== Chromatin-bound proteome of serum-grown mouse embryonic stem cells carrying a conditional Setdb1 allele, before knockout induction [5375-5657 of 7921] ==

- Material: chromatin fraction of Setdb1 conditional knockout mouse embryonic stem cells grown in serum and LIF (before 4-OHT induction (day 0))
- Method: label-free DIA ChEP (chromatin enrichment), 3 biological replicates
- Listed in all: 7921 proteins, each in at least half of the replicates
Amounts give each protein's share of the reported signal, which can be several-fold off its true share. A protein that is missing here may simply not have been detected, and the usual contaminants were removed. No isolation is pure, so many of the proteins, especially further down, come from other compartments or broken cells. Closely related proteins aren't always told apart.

5375. Qtrt2 [B8ZXI1] — 2 ppm
5376. Mief1 [Q8BGV8] — 2 ppm
5377. Atxn2 [E9QM77] — 2 ppm
5378. Rhot2 [Q8JZN7] — 2 ppm
5379. Mrpl24 [Q9CQ06] — 2 ppm
5380. Taok1 [Q5F2E8] — 2 ppm
5381. Pals1 [Q9JLB2] — 2 ppm
5382. Mrpl46 [Q9EQI8] — 2 ppm
5383. Rint1 [Q8BZ36] — 2 ppm
5384. Nceh1 [Q8BLF1] — 2 ppm
5385. Prkra [Q9WTX2] — 2 ppm
5386. Fbln1 [Q08879] — 2 ppm
5387. Exoc8 [Q6PGF7] — 2 ppm
5388. Mrpl53 [Q9D1H8] — 2 ppm
5389. Pitrm1 [Q8K411] — 2 ppm
5390. Mtmr14 [Q8VEL2] — 2 ppm
5391. Btrc [Q3ULA2] — 2 ppm
5392. Psma2 [P49722] — 2 ppm
5393. Mrps35 [Q8BJZ4] — 2 ppm
5394. Zbtb12 [Q9Z150] — 2 ppm
5395. Ak4 [Q9WUR9] — 1.9 ppm
5396. Snap29 [Q9ERB0] — 1.9 ppm
5397. Znf394 [Q9Z1D9] — 1.9 ppm
5398. Slain2 [Q8CI08] — 1.9 ppm
5399. Notch2 [O35516] — 1.9 ppm
5400. Hm13 [Q9D8V0] — 1.9 ppm
5401. Ints15 [Q8BGA7] — 1.9 ppm
5402. Pipox [Q9D826] — 1.9 ppm
5403. Mitd1 [Q8VDV8] — 1.9 ppm
5404. Eif5a2 [Q8BGY2] — 1.9 ppm
5405. Mrps6 [P58064] — 1.9 ppm
5406. Spg11 [Q3UHA3] — 1.9 ppm
5407. Shfl [Q8CAK3] — 1.9 ppm
5408. Ift140 [E9PY46] — 1.9 ppm
5409. Mtg1 [Q8R2R6] — 1.9 ppm
5410. Mllt3 [A2AM29] — 1.9 ppm
5411. Exoc7 [O35250] — 1.9 ppm
5412. Gstm5 [P48774] — 1.9 ppm
5413. Asf1b [Q9DAP7] — 1.9 ppm
5414. Zfp866 [Q6PGD2] — 1.9 ppm
5415. Rasgrp4 [Q8BTM9] — 1.9 ppm
5416. Tnk2 [O54967] — 1.9 ppm
5417. Cyb5r1 [Q9DB73] — 1.9 ppm
5418. Lxn [P70202] — 1.9 ppm
5419. Traf3ip1 [A0A087WQD8] — 1.9 ppm
5420. Tst [P52196] — 1.9 ppm
5421. Dicer1 [F8VQ54] — 1.9 ppm
5422. Cfap418 [Q3UJP5] — 1.9 ppm
5423. Gmppa [Q922H4] — 1.9 ppm
5424. Fhip2a [A0AA74KTG1] — 1.9 ppm
5425. Foxo3 [Q9WVH4] — 1.9 ppm
5426. Nfe2l2 [Q60795] — 1.9 ppm
5427. Pex3 [Q9QXY9] — 1.9 ppm, seen in 2 of 3
5428. Echs1 [Q8BH95] — 1.9 ppm
5429. Smg6 [P61406] — 1.9 ppm
5430. Cep128 [Q8BI22] — 1.9 ppm
5431. Capn7 [Q9R1S8] — 1.9 ppm
5432. Lrrc14 [Q8VC16] — 1.9 ppm
5433. Ift88 [Q61371] — 1.9 ppm
5434. Zfp472 [B0V2W5] — 1.9 ppm
5435. Zfp423 [G3UZP1] — 1.9 ppm
5436. Alg5 [Q9DB25] — 1.9 ppm
5437. Serpinb6c [W4VSP4] — 1.9 ppm
5438. Klhl9 [Q6ZPT1] — 1.9 ppm
5439. Akap1 [O08715] — 1.9 ppm
5440. Ndufa4 [Q62425] — 1.9 ppm
5441. Ralbp1 [Q62172] — 1.9 ppm
5442. Mageb16 [Q9CWV4] — 1.9 ppm
5443. Msmo1 [Q9CRA4] — 1.9 ppm
5444. Pfdn4 [E9Q6U4] — 1.9 ppm
5445. Runx1t1 [Q3UQX8] — 1.9 ppm
5446. Pcca [Q91ZA3] — 1.9 ppm
5447. Vps51 [Q3UVL4] — 1.9 ppm
5448. Esrra [O08580] — 1.9 ppm
5449. Fkbp10 [Q61576] — 1.9 ppm
5450. Scai [Q8C8N2] — 1.9 ppm
5451. Mrps25 [Q9D125] — 1.9 ppm
5452. Acsf3 [Q3URE1] — 1.9 ppm
5453. Fam193a [M0QWZ1] — 1.9 ppm
5454. Rhpn2 [Q8BWR8] — 1.9 ppm
5455. Usp40 [Q8BWR4] — 1.9 ppm
5456. Ift80 [Q8K057] — 1.9 ppm
5457. Larp4b [Q6A0A2] — 1.8 ppm
5458. Sccpdh [Q8R127] — 1.8 ppm
5459. Mipep [A6H611] — 1.8 ppm
5460. Tk1 [P04184] — 1.8 ppm
5461. Tmt1a [Q8C6B0] — 1.8 ppm
5462. Scap [Q6GQT6] — 1.8 ppm
5463. Mrps24 [Q9CQV5] — 1.8 ppm
5464. Gls2 [Q571F8] — 1.8 ppm
5465. Me1 [P06801] — 1.8 ppm
5466. Ankrd16 [A2AS55] — 1.8 ppm
5467. Tmem129 [Q8K304] — 1.8 ppm
5468. Uevld [Q3U1V6] — 1.8 ppm
5469. Eps8 [Q08509] — 1.8 ppm
5470. Acadvl [P50544] — 1.8 ppm
5471. Znf142 [G5E869] — 1.8 ppm
5472. Icam1 [P13597] — 1.8 ppm
5473. Cox5a [P12787] — 1.8 ppm
5474. Mtarc2 [Q922Q1] — 1.8 ppm
5475. Pycr3 [Q9DCC4] — 1.8 ppm
5476. Snx4 [Q91YJ2] — 1.8 ppm
5477. Mrpl15 [Q9CPR5] — 1.8 ppm
5478. Slc39a7 [Q31125] — 1.8 ppm
5479. Atxn7l3b [Q3UD01] — 1.8 ppm
5480. Tor1aip2 [Q8BYU6] — 1.8 ppm
5481. Mtf1 [Q07243] — 1.8 ppm
5482. Gpd2 [Q64521] — 1.8 ppm
5483. Atg12 [Q9CQY1] — 1.8 ppm
5484. Dzip3 [Q7TPV2] — 1.8 ppm
5485. Gas8 [Q60779] — 1.8 ppm
5486. Atp5f1d [Q9D3D9] — 1.8 ppm
5487. Tamalin [Q9JJA9] — 1.8 ppm
5488. Iftap [Q9CQI4] — 1.8 ppm
5489. Lipe [P54310] — 1.8 ppm
5490. Ankrd54 [Q91WK7] — 1.8 ppm
5491. Mrpl16 [Q99N93] — 1.8 ppm
5492. Bivm [Q8CBX9] — 1.8 ppm
5493. Rasa2 [P58069] — 1.8 ppm
5494. Dusp4 [Q8BFV3] — 1.8 ppm
5495. Mcl1 [P97287] — 1.8 ppm
5496. Nipsnap1 [O55125] — 1.8 ppm
5497. Pdcl [Q9DBX2] — 1.8 ppm
5498. Wasf2 [Q8BH43] — 1.8 ppm
5499. Cept1 [Q8BGS7] — 1.8 ppm
5500. Dync2li1 [Q8K0T2] — 1.8 ppm
5501. Zik1 [Q80YP6] — 1.8 ppm
5502. Synj2bp [Q9D6K5] — 1.8 ppm, seen in 2 of 3
5503. Aff3 [P51827] — 1.8 ppm
5504. Tead3 [P70210] — 1.8 ppm
5505. Aldoc [P05063] — 1.8 ppm
5506. Cog8 [Q9JJA2] — 1.8 ppm
5507. Pank2 [Q7M753] — 1.8 ppm
5508. Tfcp2 [Q9ERA0] — 1.8 ppm
5509. Mettl2 [Q8BMK1] — 1.8 ppm
5510. Dcxr [Q91X52] — 1.8 ppm
5511. Dbt [P53395] — 1.8 ppm
5512. Them6 [Q80ZW2] — 1.8 ppm
5513. Lamtor2 [Q9JHS3] — 1.8 ppm
5514. Rb1cc1 [Q9ESK9] — 1.8 ppm
5515. Jmy [Q9QXM1] — 1.8 ppm
5516. Mtmr12 [Q80TA6] — 1.8 ppm
5517. Nr1d2 [Q60674] — 1.8 ppm
5518. Carmil1 [D3Z030] — 1.8 ppm
5519. Tchp [Q3TVW5] — 1.8 ppm
5520. Zfyve21 [Q8VCM3] — 1.8 ppm
5521. Cisd1 [Q91WS0] — 1.8 ppm
5522. Rab39b [Q8BHC1] — 1.8 ppm
5523. Sec61g [P60060] — 1.8 ppm
5524. Dhrs7b [Q99J47] — 1.8 ppm
5525. Sestd1 [Q80UK0] — 1.8 ppm
5526. Sik3 [Q6P4S6] — 1.8 ppm
5527. Zfp438 [Q8BFX2] — 1.8 ppm
5528. Gale [Q8R059] — 1.8 ppm
5529. Hspb8 [Q9JK92] — 1.8 ppm
5530. Shq1 [Q7TMX5] — 1.8 ppm
5531. Plekha2 [Q9ERS5] — 1.8 ppm
5532. Tbc1d17 [Q8BYH7] — 1.8 ppm
5533. Pcyox1 [Q9CQF9] — 1.8 ppm
5534. Mrps17 [Q9CQE3] — 1.8 ppm
5535. Prr3 [Q811B5] — 1.8 ppm
5536. Tsc1 [Q9EP53] — 1.8 ppm
5537. Txndc12 [Q9CQU0] — 1.8 ppm
5538. Parva [Q9EPC1] — 1.7 ppm
5539. Pde6d [O55057] — 1.7 ppm
5540. Wnk3 [Q80XP9] — 1.7 ppm
5541. Phox2a [Q62066] — 1.7 ppm
5542. Sar1b [Q9CQC9] — 1.7 ppm
5543. Taco1 [Q8K0Z7] — 1.7 ppm
5544. Dpp9 [Q8BVG4] — 1.7 ppm
5545. Hdhd2 [Q3UGR5] — 1.7 ppm
5546. Mrpl11 [Q9CQF0] — 1.7 ppm
5547. Ndufaf7 [Q9CWG8] — 1.7 ppm
5548. Pdxp [P60487] — 1.7 ppm
5549. Marchf5 [Q3KNM2] — 1.7 ppm
5550. Upf3a [Q3ULJ3] — 1.7 ppm
5551. Znf821 [Q6PD05] — 1.7 ppm
5552. Patl1 [Q3TC46] — 1.7 ppm
5553. Zkscan5 [Q9Z1D8] — 1.7 ppm
5554. Prkd3 [Q8K1Y2] — 1.7 ppm
5555. Lpp [Q8BFW7] — 1.7 ppm
5556. Mrpl2 [Q9D773] — 1.7 ppm
5557. Ubac1 [Q8VDI7] — 1.7 ppm
5558. Irf3 [P70671] — 1.7 ppm
5559. Jpt1 [P97825] — 1.7 ppm
5560. Fnta [Q61239] — 1.7 ppm
5561. Bcl2l13 [P59017] — 1.7 ppm, seen in 2 of 3
5562. Taf7l [Q9D3R9] — 1.7 ppm
5563. Tex19.1 [Q99MV2] — 1.7 ppm
5564. Camk2g [Q923T9] — 1.7 ppm
5565. Abcb7 [Q61102] — 1.7 ppm
5566. Kif21a [Q9QXL2] — 1.7 ppm
5567. Osbpl11 [Q8CI95] — 1.7 ppm
5568. Tor1a [Q9ER39] — 1.7 ppm, seen in 2 of 3
5569. Arhgap32 [Q811P8] — 1.7 ppm
5570. Vps11 [Q91W86] — 1.7 ppm
5571. Ptar1 [A0A494B9V8] — 1.7 ppm
5572. Mpi [Q924M7] — 1.7 ppm
5573. Ppm1h [Q3UYC0] — 1.7 ppm
5574. Zfp85 [Q7TMC9] — 1.7 ppm
5575. Mrps11 [Q9DCA2] — 1.7 ppm
5576. Mrpl45 [Q9D0Q7] — 1.7 ppm
5577. Mrps23 [Q8VE22] — 1.7 ppm
5578. Arl5b [Q9D4P0] — 1.7 ppm
5579. Pigt [Q8BXQ2] — 1.7 ppm
5580. Cep78 [Q6IRU7] — 1.7 ppm
5581. Lcmt2 [Q8BYR1] — 1.7 ppm
5582. Mccc1 [Q99MR8] — 1.7 ppm
5583. Dnaja3 [Q99M87] — 1.7 ppm
5584. Dusp11 [Q6NXK5] — 1.7 ppm
5585. Katnbl1 [Q9CWJ3] — 1.7 ppm
5586. Ehbp1 [Q69ZW3] — 1.7 ppm
5587. Ppp1r9b [Q6R891] — 1.7 ppm
5588. Acadsb [Q9DBL1] — 1.7 ppm
5589. Ecsit [A0A0R4J174] — 1.7 ppm
5590. Pim3 [P58750] — 1.7 ppm
5591. Trio [Q0KL02] — 1.6 ppm
5592. Snapin [Q9Z266] — 1.6 ppm
5593. Ctdnep1 [Q3TP92] — 1.6 ppm
5594. Gorasp2 [Q99JX3] — 1.6 ppm
5595. Epb41l4a [P52963] — 1.6 ppm
5596. Gm28557 [A0A087WQQ0] — 1.6 ppm
5597. Pros1 [Q08761] — 1.6 ppm
5598. Gmppb [Q8BTZ7] — 1.6 ppm
5599. E4f1 [Q8CCE9] — 1.6 ppm
5600. Pank4 [Q80YV4] — 1.6 ppm
5601. Ctps2 [P70303] — 1.6 ppm
5602. Evi5 [P97366] — 1.6 ppm
5603. Sec61a2 [Q9JLR1] — 1.6 ppm
5604. Ezhip [B1B0V2] — 1.6 ppm
5605. Dph5 [Q9CWQ0] — 1.6 ppm
5606. Mrps2 [Q924T2] — 1.6 ppm
5607. Rassf7 [Q9DD19] — 1.6 ppm
5608. Slc29a1 [Q9JIM1] — 1.6 ppm
5609. Dnajc14 [Q921R4] — 1.6 ppm
5610. Eapp [Q5BU09] — 1.6 ppm
5611. Afg3l1 [Q920A7] — 1.6 ppm
5612. Slc27a1 [Q60714] — 1.6 ppm
5613. Atf7 [Q3TZR9] — 1.6 ppm
5614. Rptor [A0A991EQV1] — 1.6 ppm
5615. Rlig1 [Q8BHN7] — 1.6 ppm
5616. Fadd [Q61160] — 1.6 ppm
5617. Chtf8 [P0CG15] — 1.6 ppm
5618. Zbtb25 [G3UW50] — 1.6 ppm
5619. Znf335 [A2A5K6] — 1.6 ppm
5620. Sesn2 [P58043] — 1.6 ppm
5621. Pi4kb [Q8BKC8] — 1.6 ppm
5622. Tor3a [Q9ER38] — 1.6 ppm
5623. Sox21 [Q811W0] — 1.6 ppm
5624. Mrps15 [Q9DC71] — 1.6 ppm
5625. Dhx32 [Q8BZS9] — 1.6 ppm
5626. Srpk2 [O54781] — 1.6 ppm
5627. Acad8 [Q9D7B6] — 1.6 ppm
5628. Braf [P28028] — 1.6 ppm
5629. Nt5c [Q9JM14] — 1.6 ppm
5630. Setd3 [Q91WC0] — 1.6 ppm
5631. Klhl25 [Q8R2P1] — 1.6 ppm
5632. Dph2 [Q9CR25] — 1.6 ppm
5633. Nav1 [A0A589P973] — 1.6 ppm
5634. Pafah1b2 [Q61206] — 1.6 ppm
5635. Mrpl10 [Q3TBW2] — 1.6 ppm
5636. Zfp747 [Q8BHM7] — 1.6 ppm
5637. Acsf2 [Q8VCW8] — 1.6 ppm
5638. Pisd [Q8BSF4] — 1.6 ppm
5639. Bend4 [P86174] — 1.6 ppm
5640. Mtch2 [Q791V5] — 1.6 ppm
5641. Prdx3 [P20108] — 1.6 ppm
5642. Pex6 [Q99LC9] — 1.6 ppm
5643. Nf2 [P46662] — 1.6 ppm
5644. Fhip1b [Q3U2I3] — 1.6 ppm
5645. Tmed9 [Q99KF1] — 1.6 ppm
5646. Psmb1 [O09061] — 1.6 ppm
5647. Nab1 [Q61122] — 1.6 ppm
5648. Mrps16 [Q9CPX7] — 1.6 ppm
5649. Gab1 [A0A1B0GS41] — 1.6 ppm
5650. Zdhhc6 [Q9CPV7] — 1.6 ppm
5651. Fbxl20 [Q9CZV8] — 1.6 ppm
5652. Grtp1 [Q9D3N8] — 1.6 ppm
5653. Rbm48 [Q8K2X2] — 1.6 ppm
5654. Kctd5 [Q8VC57] — 1.6 ppm
5655. Dgkq [Q6P5E8] — 1.6 ppm
5656. Mrps22 [Q9CXW2] — 1.6 ppm
5657. Skil [Q60665] — 1.5 ppm